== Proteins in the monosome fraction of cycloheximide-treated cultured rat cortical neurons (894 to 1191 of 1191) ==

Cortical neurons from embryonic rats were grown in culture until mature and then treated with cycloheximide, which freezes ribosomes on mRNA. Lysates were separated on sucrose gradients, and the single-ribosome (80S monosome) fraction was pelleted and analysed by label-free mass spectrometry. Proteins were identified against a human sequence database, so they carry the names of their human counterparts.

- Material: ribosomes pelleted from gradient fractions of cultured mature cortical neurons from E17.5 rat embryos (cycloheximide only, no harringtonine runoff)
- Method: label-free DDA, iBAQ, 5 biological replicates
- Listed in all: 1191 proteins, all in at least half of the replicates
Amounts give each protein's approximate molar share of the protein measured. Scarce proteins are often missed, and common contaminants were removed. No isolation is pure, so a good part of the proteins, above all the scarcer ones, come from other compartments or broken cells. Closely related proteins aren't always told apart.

symbol,description,abundance (ppm)
PRMT5,Protein arginine N-methyltransferase 5,22
LSM8,U6 snRNA-associated Sm-like protein LSm8,22
CNOT9,CCR4-NOT transcription complex subunit 9,22
STAU2,Double-stranded RNA-binding protein Staufen homolog 2,22
STRN,Striatin,22
RAB31,Ras-related protein Rab-31,22
ELAVL2,ELAV-like protein 2,22
ZFR,Zinc finger RNA-binding protein,22
PDCD4,Programmed cell death protein 4,22
KIF2A,Kinesin-like protein KIF2A,21
GABRA2,Gamma-aminobutyric acid receptor subunit alpha-2,21
PFN1,Profilin-1,21
ZNF622,Cytoplasmic 60S subunit biogenesis factor ZNF622,21
SHFL,Shiftless antiviral inhibitor of ribosomal frameshifting protein,21
EXOC7,Exocyst complex component 7,21
PCCA,"Propionyl-CoA carboxylase alpha chain, mitochondrial",21
HSPA9,"Stress-70 protein, mitochondrial",21
ABCD3,ATP-binding cassette sub-family D member 3,21
TUBB6,Tubulin beta-6 chain,21
LIMA1,LIM domain and actin-binding protein 1,21
TOP2B,DNA topoisomerase 2-beta,21
CLPX,"ATP-dependent clpX-like chaperone, mitochondrial",21
GPC6,Glypican-6,21
PGK1/PGK2,Phosphoglycerate kinase 1,20
TUBGCP3,Gamma-tubulin complex component 3,20
NOP58,Nucleolar protein 58,20
PAFAH1B1,Platelet-activating factor acetylhydrolase IB subunit beta,20
RBBP7,Histone-binding protein RBBP7,20
NDRG4,Protein NDRG4,20
SRGAP2/SRGAP2B/SRGAP2C/…,SLIT-ROBO Rho GTPase-activating protein 2,19
IPO7,Importin-7,19
WDR1,WD repeat-containing protein 1,19
TARS1,"Threonine--tRNA ligase 1, cytoplasmic",19
SPTBN2,"Spectrin beta chain, non-erythrocytic 2",19
GLB1,Beta-galactosidase,19
BCLAF1,Bcl-2-associated transcription factor 1,19
NRCAM,Neuronal cell adhesion molecule,19
FLNC,Filamin-C,18
MYO18A,Unconventional myosin-XVIIIa,18
TRAPPC9,Trafficking protein particle complex subunit 9,18
ELMO2,Engulfment and cell motility protein 2,18
TUFM,"Elongation factor Tu, mitochondrial",18
GPC1,Glypican-1,18
PTBP1,Polypyrimidine tract-binding protein 1,18
DDX23,Probable ATP-dependent RNA helicase DDX23,18
PRPF6,Pre-mRNA-processing factor 6,18
KIDINS220,Kinase D-interacting substrate of 220 kDa,18
PRP4K,Serine/threonine-protein kinase PRP4 homolog,18
KIF21B,Kinesin-like protein KIF21B,18
PSD3,PH and SEC7 domain-containing protein 3,18
NSA2,Ribosome biogenesis protein NSA2 homolog,18
TOM1L2,TOM1-like protein 2,17
TRA2A,Transformer-2 protein homolog alpha,17
SMPD3,Sphingomyelin phosphodiesterase 3,17
SNU13,NHP2-like protein 1,17
PACS1,Phosphofurin acidic cluster sorting protein 1,17
RTRAF,"RNA transcription, translation and transport factor protein",16
MRPL44,Large ribosomal subunit protein mL44,16
CPE,Carboxypeptidase E,16
AMPD3,AMP deaminase 3,16
ARHGAP1,Rho GTPase-activating protein 1,16
CCDC47,PAT complex subunit CCDC47,16
ABAT,"4-aminobutyrate aminotransferase, mitochondrial",16
HEXA,Beta-hexosaminidase subunit alpha,16
GAD2,Glutamate decarboxylase 2,16
NCAM2,Neural cell adhesion molecule 2,16
GAPVD1,GTPase-activating protein and VPS9 domain-containing protein 1,16
CALR,Calreticulin,16
GCN1,Stalled ribosome sensor GCN1,16
CTNNA1,Catenin alpha-1,16
TPM3,Tropomyosin 3,15
NOP56,Nucleolar protein 56,15
CLASP1,CLIP-associating protein 1,15
UQCRC1,"Cytochrome b-c1 complex subunit 1, mitochondrial",15
LLGL1,Lethal(2) giant larvae protein homolog 1,15
ETFDH,"Electron transfer flavoprotein-ubiquinone oxidoreductase, mitochondrial",15
GNAZ,Guanine nucleotide-binding protein G(z) subunit alpha,15
CASK,Peripheral plasma membrane protein CASK,15
KPNA1/KPNA6/KPNA5,Importin subunit alpha-5,15
ATP2B3,Plasma membrane calcium-transporting ATPase 3,15
MBLAC2,Acyl-coenzyme A thioesterase MBLAC2,14
TM9SF2,Transmembrane 9 superfamily member 2,14
SEPTIN6,Septin-6,14
SSB,Lupus La protein,14
GOLM2,Protein GOLM2,14
EXOC5,Exocyst complex component 5,14
PPIG,Peptidyl-prolyl cis-trans isomerase G,14
URB2,Unhealthy ribosome biogenesis protein 2 homolog,14
CADM1,Cell adhesion molecule 1,14
DDX6,Probable ATP-dependent RNA helicase DDX6,14
RYR2,Ryanodine receptor 2,14
MLF2,Myeloid leukemia factor 2,14
SLC17A7,Vesicular glutamate transporter 1,14
TOMM70,Mitochondrial import receptor subunit TOM70,13
SYNM,Synemin,13
ARCN1,Coatomer subunit delta,13
AP3M2/AP3M1,AP-3 complex subunit mu-2,13
IPO9,Importin-9,13
SYNGAP1,Ras/Rap GTPase-activating protein SynGAP,13
HECTD4,Probable E3 ubiquitin-protein ligase HECTD4,13
SF3B4,Splicing factor 3B subunit 4,13
DDB1,DNA damage-binding protein 1,13
PLXNA1/PLXNA3,Plexin-A1,12
EXOC4,Exocyst complex component 4,12
BIN1,Myc box-dependent-interacting protein 1,12
SMARCD3,SWI/SNF-related matrix-associated actin-dependent regulator of chromatin subfamily D member 3,12
BPTF,Nucleosome-remodeling factor subunit BPTF,12
ADD2,Beta-adducin,12
USP5,Ubiquitin carboxyl-terminal hydrolase 5,12
EIF4G1,Eukaryotic translation initiation factor 4 gamma 1,12
COPG2,Coatomer subunit gamma-2,12
PSMD5,26S proteasome non-ATPase regulatory subunit 5,12
LSG1,Large subunit GTPase 1 homolog,12
HSPH1,Heat shock protein 105 kDa,12
TMEFF1,Tomoregulin-1,12
MYH14,Myosin-14,12
ACSL4/ACSL3,Long-chain-fatty-acid--CoA ligase 4,12
SRPK2/SRPK3,SRSF protein kinase 2,12
NTRK2,BDNF/NT-3 growth factors receptor,12
GLG1,Golgi apparatus protein 1,11
FH,"Fumarate hydratase, mitochondrial",11
ITPR1,"Inositol 1,4,5-trisphosphate-gated calcium channel ITPR1",11
IMPDH2,Inosine-5'-monophosphate dehydrogenase 2,11
SLC4A10/SLC4A8,Sodium-driven chloride bicarbonate exchanger,11
GRIN2B,"Glutamate receptor ionotropic, NMDA 2B",11
PRPSAP1,Phosphoribosyl pyrophosphate synthase-associated protein 1,11
TNC,Tenascin,11
DNAJC13,DnaJ homolog subfamily C member 13,11
MTOR,Serine/threonine-protein kinase mTOR,11
ITGB1,Integrin beta-1,11
RANBP9,Ran-binding protein 9,11
GK/GK3,Glycerol kinase,11
ANXA6,Annexin A6,11
EPHA5,Ephrin type-A receptor 5,10
HGS,Hepatocyte growth factor-regulated tyrosine kinase substrate,10
PTPRO,Receptor-type tyrosine-protein phosphatase O,10
PCDHGC3,Protocadherin gamma-C3,10
STIP1,Stress-induced-phosphoprotein 1,10
BCKDHA,"2-oxoisovalerate dehydrogenase subunit alpha, mitochondrial",10
YARS1,"Tyrosine--tRNA ligase, cytoplasmic",10
AARS1,"Alanine--tRNA ligase, cytoplasmic",10
MARK1,Serine/threonine-protein kinase MARK1,10
GARS1,Glycine--tRNA ligase,10
SNW1,SNW domain-containing protein 1,10
CADPS,Calcium-dependent secretion activator 1,9.9
PSIP1,PC4 and SFRS1-interacting protein,9.9
FARSB,Phenylalanine--tRNA ligase beta subunit,9.7
CTNND1,Catenin delta-1,9.4
PACSIN1,Protein kinase C and casein kinase substrate in neurons protein 1,9.3
PTPRD,Receptor-type tyrosine-protein phosphatase delta,9.2
SCAI,Protein SCAI,9.1
SNX6/SNX5,Sorting nexin-6,9.1
NACAD,NAC-alpha domain-containing protein 1,9.1
MAP1A,Microtubule-associated protein 1A,9.1
SBF1,Myotubularin-related protein 5,9
IQSEC1,IQ motif and SEC7 domain-containing protein 1,8.9
ARMC8,Armadillo repeat-containing protein 8,8.8
NFASC,Neurofascin,8.7
OLA1,Obg-like ATPase 1,8.5
KTN1,Kinectin,8.5
CDC23,Cell division cycle protein 23 homolog,8.4
VPS52,Vacuolar protein sorting-associated protein 52 homolog,8.3
ARFGEF1,Brefeldin A-inhibited guanine nucleotide-exchange protein 1,8.2
CDK5RAP3,CDK5 regulatory subunit-associated protein 3,8.2
TP53BP1,TP53-binding protein 1,8.2
SRGAP3,SLIT-ROBO Rho GTPase-activating protein 3,8.1
RTCA,RNA 3'-terminal phosphate cyclase,8.1
LARP4B,La-related protein 4B,8.1
FBLL1,RNA 2'-O-methyltransferase FBLL1,7.9
ALDH1L1,Cytosolic 10-formyltetrahydrofolate dehydrogenase,7.9
IKBKAP,Elongator complex protein 1,7.9
BRIX1,Ribosome biogenesis protein BRX1 homolog,7.8
HNRNPUL1,Heterogeneous nuclear ribonucleoprotein U-like protein 1,7.8
DOCK7,Dedicator of cytokinesis protein 7,7.8
ABHD6,Monoacylglycerol lipase ABHD6,7.7
TMEM132A,Transmembrane protein 132A,7.7
SF3B2,Splicing factor 3B subunit 2,7.6
VPS13A,Intermembrane lipid transfer protein VPS13A,7.6
EBNA1BP2,Probable rRNA-processing protein EBP2,7.5
PFKP/PFKL,"ATP-dependent 6-phosphofructokinase, platelet type",7.2
HNRNPDL,Heterogeneous nuclear ribonucleoprotein D-like,7.1
CKAP5,Cytoskeleton-associated protein 5,7
TNPO2,Transportin-2,7
SEC23A,Protein transport protein Sec23A,6.9
KCNMA1,Calcium-activated potassium channel subunit alpha-1,6.8
AP1B1,AP-1 complex subunit beta-1,6.7
PUM2/PUM1,Pumilio homolog 2,6.7
PAK3/PAK1,Serine/threonine-protein kinase PAK 3,6.7
YTHDF2/YTHDF1/YTHDF3,YTH domain-containing family protein 2,6.7
BAG6,Large proline-rich protein BAG6,6.7
AP3S2,AP-3 complex subunit sigma-2,6.6
G3BP1,Ras GTPase-activating protein-binding protein 1,6.6
UBR5,E3 ubiquitin-protein ligase UBR5,6.6
GABRA3/GABRA1,Gamma-aminobutyric acid receptor subunit alpha-3,6.5
DLG4,Disks large homolog 4,6.5
NUP210,Nuclear pore membrane glycoprotein 210,6.5
MFAP1,Microfibrillar-associated protein 1,6.4
CELF6/CELF4/CELF3/…,CUGBP Elav-like family member 6,6.4
CUL3,Cullin-3,6.3
NDUFA9,"NADH dehydrogenase [ubiquinone] 1 alpha subcomplex subunit 9, mitochondrial",6.3
WDR47,WD repeat-containing protein 47,6.2
EXOC1,Exocyst complex component 1,6.1
HUWE1,E3 ubiquitin-protein ligase HUWE1,6.1
MIOS,GATOR2 complex protein MIOS,6.1
WDR37,WD repeat-containing protein 37,6
EVI5L,EVI5-like protein,6
TRIM2,Tripartite motif-containing protein 2,6
TENM2,Teneurin-2,5.9
CCDC88A,Girdin,5.9
AHNAK,Neuroblast differentiation-associated protein AHNAK,5.8
OTUB1,Ubiquitin thioesterase OTUB1,5.8
PGAP1,GPI inositol-deacylase,5.8
GDI2,Rab GDP dissociation inhibitor beta,5.7
NOVA2,RNA-binding protein Nova-2,5.6
GABBR2,Gamma-aminobutyric acid type B receptor subunit 2,5.6
RASGRP2,RAS guanyl-releasing protein 2,5.6
DHX15,ATP-dependent RNA helicase DHX15,5.5
ACTN1,Alpha-actinin-1,5.5
ZBTB20,Zinc finger and BTB domain-containing protein 20,5.5
SMU1,WD40 repeat-containing protein SMU1,5.5
LRPPRC,"Leucine-rich PPR motif-containing protein, mitochondrial",5.4
USP39,Ubiquitin carboxyl-terminal hydrolase 39,5.4
RELN,Reelin,5.4
DNM3,Dynamin-3,5.3
PLXNA2,Plexin-A2,5.2
DDX17,Probable ATP-dependent RNA helicase DDX17,5.2
EXOC2,Exocyst complex component 2,5.2
GNA11,Guanine nucleotide-binding protein subunit alpha-11,5.1
MON2,Protein MON2 homolog,5.1
USO1,General vesicular transport factor p115,5.1
GANAB,Neutral alpha-glucosidase AB,5.1
NES,Nestin,5
CPNE2/CPNE3/CPNE9/…,Copine-2,4.9
NRXN2,Neurexin-2,4.9
SLC4A4,Electrogenic sodium bicarbonate cotransporter 1,4.8
ATAD1,Outer mitochondrial transmembrane helix translocase,4.8
CYC1,"Cytochrome c1, heme protein, mitochondrial",4.6
RELCH,RAB11-binding protein RELCH,4.6
CDC5L,Cell division cycle 5-like protein,4.6
KCMF1,E3 ubiquitin-protein ligase KCMF1,4.5
SRRM1,Serine/arginine repetitive matrix protein 1,4.5
STAU1,Double-stranded RNA-binding protein Staufen homolog 1,4.5
DOCK3,Dedicator of cytokinesis protein 3,4.5
NOP2,28S rRNA (cytosine(4447)-C(5))-methyltransferase,4.4
TRIM3,Tripartite motif-containing protein 3,4.4
CLIP2,CAP-Gly domain-containing linker protein 2,4.2
CNOT1,CCR4-NOT transcription complex subunit 1,4.2
UFL1,E3 UFM1-protein ligase 1,4.2
DNAJC10,DnaJ homolog subfamily C member 10,4.2
PES1,Pescadillo homolog,4.2
FRYL,Protein furry homolog-like,4.2
EXOC6B,Exocyst complex component 6B,4.1
NBEA,Neurobeachin,4.1
NEO1,Neogenin,4
POTEF/POTEI/POTEJ,POTE ankyrin domain family member F,3.9
SCN2A,Sodium channel protein type 2 subunit alpha,3.8
DSP,Desmoplakin,3.7
ACSL6,Long-chain-fatty-acid--CoA ligase 6,3.5
SCFD2,Sec1 family domain-containing protein 2,3.5
ADGRL3,Latrophilin-3,3.5
LONP1,"Lon protease homolog, mitochondrial",3.4
CAPN2,Calpain-2 catalytic subunit,3.3
RABGAP1,Rab GTPase-activating protein 1,3
MAPK8IP3,C-Jun-amino-terminal kinase-interacting protein 3,3
FLNB,Filamin-B,2.9
XPO7,Exportin-7,2.9
LMNB2,Lamin-B2,2.8
DHX30,ATP-dependent RNA helicase DHX30,2.8
DRG1,Developmentally-regulated GTP-binding protein 1,2.8
SRRM2,Serine/arginine repetitive matrix protein 2,2.7
PTPRF,Receptor-type tyrosine-protein phosphatase F,2.7
NCBP1,Nuclear cap-binding protein subunit 1,2.7
MED24,Mediator of RNA polymerase II transcription subunit 24,2.7
ITGAV,Integrin alpha-V,2.7
HERC2,E3 ubiquitin-protein ligase HERC2,2.7
NEDD4,E3 ubiquitin-protein ligase NEDD4,2.6
KIF1A,Kinesin-like protein KIF1A,2.6
TARS3,"Threonine--tRNA ligase 2, cytoplasmic",2.6
TENM3,Teneurin-3,2.3
BIRC6,Dual E2 ubiquitin-conjugating enzyme/E3 ubiquitin-protein ligase BIRC6,2.3
AGRN,Agrin,2.3
TLN1,Talin-1,2.3
SMARCA4,SWI/SNF-related matrix-associated actin-dependent regulator of chromatin subfamily A member 4,2.2
FLII,Protein flightless-1 homolog,2.1
PKP4/CTNND2,Plakophilin-4,2
CLASP2,CLIP-associating protein 2,1.9
VPS35L,VPS35 endosomal protein-sorting factor-like,1.9
ECPAS,Proteasome adapter and scaffold protein ECM29,1.8
MYCBP2,E3 ubiquitin-protein ligase MYCBP2,1.7
ARFGEF3,Brefeldin A-inhibited guanine nucleotide-exchange protein 3,1.6
NUMA1,Nuclear mitotic apparatus protein 1,1.6
AGO1,Protein argonaute-1,1.5
MACF1,"Microtubule-actin cross-linking factor 1, isoforms 1/2/3/4/5",1.5
DDX21,Nucleolar RNA helicase 2,1.3
DST,Dystonin,1.3
PLCB1,"1-phosphatidylinositol 4,5-bisphosphate phosphodiesterase beta-1",1.1
TENM1,Teneurin-1,0.64
HERC1,Probable E3 ubiquitin-protein ligase HERC1,0.54